## Ssr1 (Translocon-associated protein subunit alpha) in Rattus norvegicus [Q7TPJ0]

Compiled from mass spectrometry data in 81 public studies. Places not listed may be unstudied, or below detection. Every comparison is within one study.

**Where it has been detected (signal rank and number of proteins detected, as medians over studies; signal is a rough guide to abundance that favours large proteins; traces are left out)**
* submandibular gland; #92 of 4700 (1 study)
* bone marrow mesenchymal stromal cells; #200 of 7300 (1 study)
* atrial cardiomyocytes; #220 of 4400 (1 study)
* NR8383 cells; #350 of 6000 (1 study)
* prostate; #410 of 3900 (1 study)
* primary hepatocytes; #310 of 2200 (1 study)
* spleen; #360 of 2600 (1 study)
* periodontal ligament; #170 of 600 (1 study)
* INS-1 832/13 cells; #420 of 3200 (1 study)
* cardiac fibroblasts; #410 of 2800 (1 study)
* liver; #440 of 2800 (11 studies, middle half 340 to 700)
* lung; #680 of 5100 (3 studies, 440 to 720)
* tendon; #150 of 220 (1 study)
* cultured neuronal cells; #830 of 6300 (1 study)
* RCS cells; #620 of 3400 (1 study)
* testis; #640 of 3000 (4 studies, 500 to 790)
* skeletal muscle; #600 of 2600 (2 studies, 540 to 670)
* INS-1E cells; #1000 of 6300 (2 studies, 730 to 1300)
* PC12 cells; #770 of 3600 (1 study)
* blood; #480 of 1400 (1 study)
* astrocytes; #650 of 2200 (2 studies, 550 to 750)
* kidney; #870 of 4000 (6 studies, 640 to 1900)
* cardiomyocytes; #940 of 4000 (3 studies, 310 to 1300)
* liver microtissues; #450 of 880 (1 study)
* cortical neurons; #960 of 3300 (2 studies, 470 to 1400)
* R28 cells; #1100 of 4200 (1 study)
* Sertoli cells; #1200 of 4400 (1 study)
* cerebral cortex; #1200 of 3900 (1 study)
* biotube graft; #790 of 1600 (1 study)
* ovary; #990 of 2400 (1 study)
* muscle; #790 of 1400 (1 study)
* trigeminal ganglion; #1400 of 4800 (1 study)
* glomerulus; #1700 of 6200 (1 study)
* kidney tubules; #1700 of 5900 (1 study)
* spermatocytes; #1400 of 4300 (1 study)
* spinal cord; #1900 of 5500 (4 studies, 680 to 4200)
* frontal cortex; #1800 of 4800 (1 study)
* heart; #1700 of 4200 (7 studies, 460 to 3700)
* spermatids; #1700 of 4200 (1 study)
* oligodendrocyte precursor cells; #1600 of 3400 (1 study)
* hippocampus; #2000 of 5200 (6 studies, 1500 to 3100)
* left atrium; #2200 of 5600 (1 study)
* lateral septum; #1900 of 3800 (1 study)
* neurointermediate lobe of pituitary; #2700 of 7400 (2 studies, 2600 to 2800)
* brain; #1800 of 3300 (7 studies, 1000 to 2700)
* INS-1 cells; #2300 of 5000 (1 study)
* heart left ventricle; #1900 of 3300 (4 studies, 1200 to 2300)
* right ventricle; #2400 of 5300 (1 study)
* right atrium; #2500 of 5700 (1 study)
* left ventricle; #2500 of 5400 (1 study)
* medial amygdala; #2400 of 4500 (1 study)
* neocortex; #2200 of 3300 (1 study)
* cerebellum molecular layer; #3300 of 5100 (1 study)

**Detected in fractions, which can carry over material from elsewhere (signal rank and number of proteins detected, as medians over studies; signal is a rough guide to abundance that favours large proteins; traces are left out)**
* INS-1E cells, membranes; #210 of 9300 (1 study)
* spermatids, manchette; #380 of 1700 (1 study)
* liver, microsomes; #690 of 5400 (1 study)
* INS-1E cells, nucleus; #1200 of 9300 (1 study)
* L6 myoblasts, membranes; #1100 of 6200 (1 study)

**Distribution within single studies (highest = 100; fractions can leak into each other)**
* liver 100, spleen 35, lung 29, testis 27, down to brain 10
* angiotumoroids 100, microvascular fragment spheroids 79, tumor cell spheroids 49
* fractions of INS-1E cells: membranes 100, whole 28, nucleus 21, cytoplasm 1

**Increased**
* angiotumoroid (tumor cells plus microvascular fragments) vs tumor cell spheroid [angiotumoroids of primary rat breast tumor cells co-cultured with adipose-derived microvascular fragments in low-attachment culture vs spheroids of primary rat breast tumor cells grown in low-attachment culture]: 2-fold (n=4)
* doxorubicin vs saline [hearts of young Sprague-Dawley rats, males and females pooled]: 2.2-fold (n=6)
* pregnancy (day 18 of gestation) vs non-pregnant [liver of adult female Wistar rats]: 1.5-fold (n=7)

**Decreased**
* 3 days of differentiation vs undifferentiated myoblasts [membrane-enriched fraction of rat L6 myoblast cell line differentiated into myotubes]: 1.7-fold (n=3)
* 7-day myotubes vs undifferentiated myoblasts [membrane-enriched fraction of rat L6 myoblast cell line differentiated into myotubes]: 1.8-fold (n=3)
* pork protein diet vs casein diet [liver of male Sprague-Dawley rats]: 2.4-fold (n=10)

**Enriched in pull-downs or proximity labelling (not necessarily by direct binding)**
* UV crosslinking vs no UV, after pacSph labelling [streptavidin pull-downs of pacSph-labelled sphingolipid-protein complexes from Sgpl1-knockout rat Ins1E cells]: 16-fold (n=4, technical repeats)
* Tent5a wild-type pull-down vs uninduced control pull-down [anti-HA pull-downs from rat INS-1E cells]: quantified only in Tent5a WT (n=4)
* catalytically inactive Tent5a M1 pull-down vs uninduced control pull-down [anti-HA pull-downs from rat INS-1E cells]: quantified only in Tent5a M1 (n=4)

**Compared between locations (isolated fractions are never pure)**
* brain vs liver [Rattus norvegicus]: 5.7-fold lower (n=3)
* cardiac fibroblasts vs cardiomyocytes [Rattus norvegicus]: 2.4-fold higher (n=3)
* cytoplasm vs total lysate [Rattus norvegicus INS-1E cells]: 110-fold lower (n=3)
* membrane fraction vs total lysate [Rattus norvegicus INS-1E cells]: 2.9-fold higher (n=3)
* kidney vs liver [Rattus norvegicus]: 3.2-fold lower (n=3)
* liver vs brain [Rattus norvegicus]: 9.8-fold higher (n=8, technical repeats)
* skeletal muscle vs liver, both fresh frozen [Rattus norvegicus]: 6.1-fold lower (n=4)
* testis vs liver, both fresh frozen [Rattus norvegicus]: 4.9-fold lower (n=4)
* testis vs liver [Rattus norvegicus]: 2.1-fold lower (n=3)